== ANK2 – Ankyrin 2, Equus caballus [ENSECAP00000022247] ==

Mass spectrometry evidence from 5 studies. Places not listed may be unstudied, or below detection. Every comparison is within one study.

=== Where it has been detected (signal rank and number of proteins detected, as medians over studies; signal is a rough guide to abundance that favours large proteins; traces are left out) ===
- right ventricle: #780 of 4600 (1 study)
- left ventricle: #890 of 4500 (1 study)
- right atrium: #1300 of 3900 (2 studies, 700 to 1900)
- left atrium: #1200 of 3100 (3 studies, 770 to 2000)
- deep digital flexor tendon: #2000 of 3900 (1 study)
- articular cartilage: #1800 of 3000 (1 study)
- common digital extensor tendon: #2100 of 3800 (1 study)
- superficial digital flexor tendon: #2400 of 4600 (1 study)